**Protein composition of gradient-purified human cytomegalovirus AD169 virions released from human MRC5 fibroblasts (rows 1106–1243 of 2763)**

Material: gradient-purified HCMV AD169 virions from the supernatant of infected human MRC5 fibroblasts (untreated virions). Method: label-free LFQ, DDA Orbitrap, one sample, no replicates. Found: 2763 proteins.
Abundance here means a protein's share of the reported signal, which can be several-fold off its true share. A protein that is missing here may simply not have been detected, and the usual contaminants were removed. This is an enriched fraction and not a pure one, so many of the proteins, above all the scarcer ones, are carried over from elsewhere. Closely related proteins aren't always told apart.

{"rank": 1106, "symbol": "MAP1A", "amount (ppm)": 51, "known_location": "cytoplasm and cytoskeleton"}
{"rank": 1107, "symbol": "MPST", "amount (ppm)": 51, "known_location": "cytoplasm and mitochondrion"}
{"rank": 1108, "symbol": "SCYL1", "amount (ppm)": 51, "known_location": "cytoplasm and cytoskeleton"}
{"rank": 1109, "symbol": "HARS1", "amount (ppm)": 51, "known_location": "cytoplasm"}
{"rank": 1110, "symbol": "PLSCR3", "amount (ppm)": 51, "known_location": "mitochondrion and nucleus"}
{"rank": 1111, "symbol": "MAP1S", "amount (ppm)": 51, "known_location": "nucleus and cytoplasm"}
{"rank": 1112, "symbol": "PAFAH1B3", "amount (ppm)": 51, "known_location": "cytoplasm"}
{"rank": 1113, "symbol": "VPS4B", "amount (ppm)": 51, "known_location": "late endosome membrane"}
{"rank": 1114, "symbol": "STING1", "amount (ppm)": 50, "known_location": "endoplasmic reticulum and cytoplasm"}
{"rank": 1115, "symbol": "PHPT1", "amount (ppm)": 50, "known_location": "cytoplasm"}
{"rank": 1116, "symbol": "COL12A1", "amount (ppm)": 50, "known_location": "secreted and extracellular space"}
{"rank": 1117, "symbol": "TRAP1", "amount (ppm)": 50, "known_location": "mitochondrion"}
{"rank": 1118, "symbol": "MAPRE1", "amount (ppm)": 50, "known_location": "cytoplasm and cytoskeleton"}
{"rank": 1119, "symbol": "NPLOC4", "amount (ppm)": 50, "known_location": "cytoplasm and cytosol"}
{"rank": 1120, "symbol": "AKAP12", "amount (ppm)": 50, "known_location": "cytoplasm and cell cortex"}
{"rank": 1121, "symbol": "HPRT1", "amount (ppm)": 49, "known_location": "cytoplasm"}
{"rank": 1122, "symbol": "SERPINB6", "amount (ppm)": 49, "known_location": "cytoplasm"}
{"rank": 1123, "symbol": "OSBPL8", "amount (ppm)": 49, "known_location": "endoplasmic reticulum and nucleus"}
{"rank": 1124, "symbol": "DTX3L", "amount (ppm)": 49, "known_location": "cytoplasm and nucleus"}
{"rank": 1125, "symbol": "SWAP70", "amount (ppm)": 49, "known_location": "cytoplasm and cell membrane"}
{"rank": 1126, "symbol": "GAA", "amount (ppm)": 49, "known_location": "lysosome"}
{"rank": 1127, "symbol": "VASP", "amount (ppm)": 49, "known_location": "cytoplasm and cytoskeleton"}
{"rank": 1128, "symbol": "PRKAR1A", "amount (ppm)": 49, "known_location": "cell membrane"}
{"rank": 1129, "symbol": "DYNLT1", "amount (ppm)": 49, "known_location": "Golgi and cytoplasm"}
{"rank": 1130, "symbol": "PDHB", "amount (ppm)": 49, "known_location": "mitochondrion"}
{"rank": 1131, "symbol": "SET", "amount (ppm)": 48, "known_location": "cytoplasm and cytosol"}
{"rank": 1132, "symbol": "DGKA", "amount (ppm)": 48, "known_location": "cytoplasm and cytosol"}
{"rank": 1133, "symbol": "ERO1A", "amount (ppm)": 48, "known_location": "endoplasmic reticulum and Golgi"}
{"rank": 1134, "symbol": "CTBP2", "amount (ppm)": 48, "known_location": "nucleus and synapse"}
{"rank": 1135, "symbol": "PRKDC", "amount (ppm)": 48, "known_location": "nucleus and nucleolus"}
{"rank": 1136, "symbol": "HNRNPD", "amount (ppm)": 48, "known_location": "nucleus and cytoplasm"}
{"rank": 1137, "symbol": "VAMP2", "amount (ppm)": 48, "known_location": "cytoplasmic vesicle and secretory vesicle"}
{"rank": 1138, "symbol": "RCN2", "amount (ppm)": 48, "known_location": "endoplasmic reticulum"}
{"rank": 1139, "symbol": "VPS18", "amount (ppm)": 47, "known_location": "late endosome membrane and lysosome"}
{"rank": 1140, "symbol": "SCAMP3", "amount (ppm)": 47, "known_location": "membrane"}
{"rank": 1141, "symbol": "ABI1", "amount (ppm)": 47, "known_location": "cytoplasm and nucleus"}
{"rank": 1142, "symbol": "PPP3CA", "amount (ppm)": 47, "known_location": "cytoplasm and cell membrane"}
{"rank": 1143, "symbol": "GPD2", "amount (ppm)": 47, "known_location": "mitochondrion"}
{"rank": 1144, "symbol": "LAMTOR2", "amount (ppm)": 47, "known_location": "late endosome membrane and lysosome"}
{"rank": 1145, "symbol": "MMP14", "amount (ppm)": 47, "known_location": "cell membrane and melanosome"}
{"rank": 1146, "symbol": "UBA6", "amount (ppm)": 47, "known_location": ""}
{"rank": 1147, "symbol": "SLC16A2", "amount (ppm)": 47, "known_location": "cell membrane and apical cell membrane"}
{"rank": 1148, "symbol": "CD151", "amount (ppm)": 47, "known_location": "cell membrane"}
{"rank": 1149, "symbol": "SAR1B", "amount (ppm)": 47, "known_location": "endoplasmic reticulum and Golgi"}
{"rank": 1150, "symbol": "GALK1", "amount (ppm)": 46, "known_location": ""}
{"rank": 1151, "symbol": "IFI16", "amount (ppm)": 46, "known_location": "nucleus and cytoplasm"}
{"rank": 1152, "symbol": "ALDH16A1", "amount (ppm)": 46, "known_location": ""}
{"rank": 1153, "symbol": "UFM1", "amount (ppm)": 46, "known_location": "nucleus and cytoplasm"}
{"rank": 1154, "symbol": "UFL1", "amount (ppm)": 46, "known_location": "endoplasmic reticulum and cytoplasm"}
{"rank": 1155, "symbol": "ADD3", "amount (ppm)": 46, "known_location": "cytoplasm and cytoskeleton"}
{"rank": 1156, "symbol": "CTPS1", "amount (ppm)": 46, "known_location": "cytoplasm and cytosol"}
{"rank": 1157, "symbol": "TM9SF2", "amount (ppm)": 46, "known_location": "endosome membrane and Golgi"}
{"rank": 1158, "symbol": "SELENBP1", "amount (ppm)": 46, "known_location": "nucleus and cytoplasm"}
{"rank": 1159, "symbol": "TBCE", "amount (ppm)": 46, "known_location": "cytoplasm and cytoskeleton"}
{"rank": 1160, "symbol": "RPL32", "amount (ppm)": 45, "known_location": "cytoplasm"}
{"rank": 1161, "symbol": "CLU", "amount (ppm)": 45, "known_location": "secreted and cytoplasm"}
{"rank": 1162, "symbol": "BLVRA", "amount (ppm)": 45, "known_location": "cytoplasm and cytosol"}
{"rank": 1163, "symbol": "ATP5MK", "amount (ppm)": 45, "known_location": "mitochondrion"}
{"rank": 1164, "symbol": "SCAMP2", "amount (ppm)": 45, "known_location": "Golgi and recycling endosome membrane"}
{"rank": 1165, "symbol": "SRP68", "amount (ppm)": 45, "known_location": "cytoplasm and nucleus"}
{"rank": 1166, "symbol": "BAX", "amount (ppm)": 45, "known_location": "mitochondrion and cytoplasm"}
{"rank": 1167, "symbol": "SSBP1", "amount (ppm)": 45, "known_location": "mitochondrion"}
{"rank": 1168, "symbol": "GPX8", "amount (ppm)": 45, "known_location": "membrane"}
{"rank": 1169, "symbol": "PRNP", "amount (ppm)": 45, "known_location": "cell membrane and Golgi"}
{"rank": 1170, "symbol": "GLIPR2", "amount (ppm)": 45, "known_location": "Golgi"}
{"rank": 1171, "symbol": "EFR3A", "amount (ppm)": 45, "known_location": "cell membrane and cytoplasm"}
{"rank": 1172, "symbol": "DDX6", "amount (ppm)": 45, "known_location": "cytoplasm and p-body"}
{"rank": 1173, "symbol": "GMPS", "amount (ppm)": 44, "known_location": "cytoplasm and cytosol"}
{"rank": 1174, "symbol": "STAT2", "amount (ppm)": 44, "known_location": "cytoplasm and nucleus"}
{"rank": 1175, "symbol": "GLRX3", "amount (ppm)": 44, "known_location": "cytoplasm and cytosol"}
{"rank": 1176, "symbol": "UQCRH", "amount (ppm)": 44, "known_location": "mitochondrion"}
{"rank": 1177, "symbol": "STX2", "amount (ppm)": 44, "known_location": "membrane"}
{"rank": 1178, "symbol": "RO60", "amount (ppm)": 44, "known_location": "cytoplasm"}
{"rank": 1179, "symbol": "VTI1A", "amount (ppm)": 44, "known_location": "cytoplasmic vesicle and Golgi"}
{"rank": 1180, "symbol": "ALDH1B1", "amount (ppm)": 44, "known_location": "mitochondrion"}
{"rank": 1181, "symbol": "MAT2A", "amount (ppm)": 44, "known_location": ""}
{"rank": 1182, "symbol": "RAI14", "amount (ppm)": 44, "known_location": "cytoplasm and cytoskeleton"}
{"rank": 1183, "symbol": "AHCYL1", "amount (ppm)": 44, "known_location": "endoplasmic reticulum and cytoplasm"}
{"rank": 1184, "symbol": "INF2", "amount (ppm)": 44, "known_location": "cytoplasm and perinuclear region"}
{"rank": 1185, "symbol": "ELMO2", "amount (ppm)": 44, "known_location": "cytoplasm and cytosol"}
{"rank": 1186, "symbol": "RIC8A", "amount (ppm)": 44, "known_location": "cytoplasm and cell cortex"}
{"rank": 1187, "symbol": "CCDC47", "amount (ppm)": 43, "known_location": "endoplasmic reticulum and rough endoplasmic reticulum membrane"}
{"rank": 1188, "symbol": "SEPTIN10", "amount (ppm)": 43, "known_location": "cytoplasm and cytoskeleton"}
{"rank": 1189, "symbol": "CSDE1", "amount (ppm)": 43, "known_location": "cytoplasm and stress granule"}
{"rank": 1190, "symbol": "TOMM70", "amount (ppm)": 43, "known_location": "mitochondrion"}
{"rank": 1191, "symbol": "RASA2", "amount (ppm)": 43, "known_location": "cytoplasm and perinuclear region"}
{"rank": 1192, "symbol": "BCAT1", "amount (ppm)": 43, "known_location": "cytoplasm"}
{"rank": 1193, "symbol": "SFXN1", "amount (ppm)": 43, "known_location": "mitochondrion"}
{"rank": 1194, "symbol": "ATP5PF", "amount (ppm)": 43, "known_location": "mitochondrion"}
{"rank": 1195, "symbol": "MPDU1", "amount (ppm)": 43, "known_location": "membrane"}
{"rank": 1196, "symbol": "SDHB", "amount (ppm)": 43, "known_location": "mitochondrion"}
{"rank": 1197, "symbol": "RAB13", "amount (ppm)": 43, "known_location": "cell membrane and cytoplasmic vesicle membrane"}
{"rank": 1198, "symbol": "SSB", "amount (ppm)": 43, "known_location": "nucleus"}
{"rank": 1199, "symbol": "VBP1", "amount (ppm)": 43, "known_location": "cytoplasm and nucleus"}
{"rank": 1200, "symbol": "EIF2A", "amount (ppm)": 42, "known_location": ""}
{"rank": 1201, "symbol": "KANK2", "amount (ppm)": 42, "known_location": "cytoplasm and mitochondrion"}
{"rank": 1202, "symbol": "PTGES3", "amount (ppm)": 42, "known_location": "cytoplasm"}
{"rank": 1203, "symbol": "PMM2", "amount (ppm)": 42, "known_location": "cytoplasm"}
{"rank": 1204, "symbol": "ROCK2", "amount (ppm)": 42, "known_location": "cytoplasm and cell membrane"}
{"rank": 1205, "symbol": "NONO", "amount (ppm)": 42, "known_location": "nucleus and nucleolus"}
{"rank": 1206, "symbol": "GBF1", "amount (ppm)": 42, "known_location": "Golgi and endoplasmic reticulum"}
{"rank": 1207, "symbol": "CHCHD3", "amount (ppm)": 42, "known_location": "mitochondrion and cytoplasm"}
{"rank": 1208, "symbol": "KPNA6", "amount (ppm)": 42, "known_location": ""}
{"rank": 1209, "symbol": "IFI35", "amount (ppm)": 42, "known_location": "cytoplasm and nucleus"}
{"rank": 1210, "symbol": "DDX3Y", "amount (ppm)": 41, "known_location": "cytoplasm and nucleus"}
{"rank": 1211, "symbol": "IDH3A", "amount (ppm)": 41, "known_location": "mitochondrion"}
{"rank": 1212, "symbol": "CRTAP", "amount (ppm)": 41, "known_location": "secreted and extracellular space"}
{"rank": 1213, "symbol": "PSMA3", "amount (ppm)": 41, "known_location": "cytoplasm and nucleus"}
{"rank": 1214, "symbol": "EIF3G", "amount (ppm)": 41, "known_location": "cytoplasm and nucleus"}
{"rank": 1215, "symbol": "VPS33A", "amount (ppm)": 41, "known_location": "cytoplasmic vesicle and late endosome membrane"}
{"rank": 1216, "symbol": "DCAF8", "amount (ppm)": 41, "known_location": "nucleus and cytoplasm"}
{"rank": 1217, "symbol": "STK38", "amount (ppm)": 41, "known_location": "nucleus and cytoplasm"}
{"rank": 1218, "symbol": "P3H3", "amount (ppm)": 41, "known_location": "endoplasmic reticulum"}
{"rank": 1219, "symbol": "FRMD8", "amount (ppm)": 41, "known_location": "cytoplasm and cytosol"}
{"rank": 1220, "symbol": "MTOR", "amount (ppm)": 41, "known_location": "lysosome and endoplasmic reticulum"}
{"rank": 1221, "symbol": "COPS5", "amount (ppm)": 41, "known_location": "cytoplasm and cytosol"}
{"rank": 1222, "symbol": "IMPA1", "amount (ppm)": 41, "known_location": "cytoplasm"}
{"rank": 1223, "symbol": "GATD3", "amount (ppm)": 41, "known_location": "mitochondrion"}
{"rank": 1224, "symbol": "EDC4", "amount (ppm)": 41, "known_location": "cytoplasm and p-body"}
{"rank": 1225, "symbol": "TMX1", "amount (ppm)": 40, "known_location": "endoplasmic reticulum and mitochondrion"}
{"rank": 1226, "symbol": "SLC2A1", "amount (ppm)": 40, "known_location": "cell membrane and melanosome"}
{"rank": 1227, "symbol": "SYPL2", "amount (ppm)": 40, "known_location": "membrane"}
{"rank": 1228, "symbol": "CAP2", "amount (ppm)": 40, "known_location": "cell membrane"}
{"rank": 1229, "symbol": "PABPC4", "amount (ppm)": 40, "known_location": "cytoplasm"}
{"rank": 1230, "symbol": "PRKRA", "amount (ppm)": 40, "known_location": "cytoplasm and perinuclear region"}
{"rank": 1231, "symbol": "HSPA12A", "amount (ppm)": 40, "known_location": "cytoplasm and nucleus"}
{"rank": 1232, "symbol": "HIBADH", "amount (ppm)": 40, "known_location": "mitochondrion"}
{"rank": 1233, "symbol": "RAB6C", "amount (ppm)": 40, "known_location": "nucleus and cytoplasm"}
{"rank": 1234, "symbol": "APOL2", "amount (ppm)": 40, "known_location": "cytoplasm"}
{"rank": 1235, "symbol": "MACF1", "amount (ppm)": 40, "known_location": "cytoplasm and cytoskeleton"}
{"rank": 1236, "symbol": "SLC25A12", "amount (ppm)": 40, "known_location": "mitochondrion"}
{"rank": 1237, "symbol": "SNTB1", "amount (ppm)": 40, "known_location": "cell membrane and sarcolemma"}
{"rank": 1238, "symbol": "CCDC22", "amount (ppm)": 40, "known_location": "endosome and cytoplasm"}
{"rank": 1239, "symbol": "VPS26C", "amount (ppm)": 40, "known_location": "endosome"}
{"rank": 1240, "symbol": "HTRA1", "amount (ppm)": 40, "known_location": "cell membrane and secreted"}
{"rank": 1241, "symbol": "GNG5", "amount (ppm)": 40, "known_location": "cell membrane"}
{"rank": 1242, "symbol": "LMO7", "amount (ppm)": 40, "known_location": ""}
{"rank": 1243, "symbol": "FAM98A", "amount (ppm)": 40, "known_location": ""}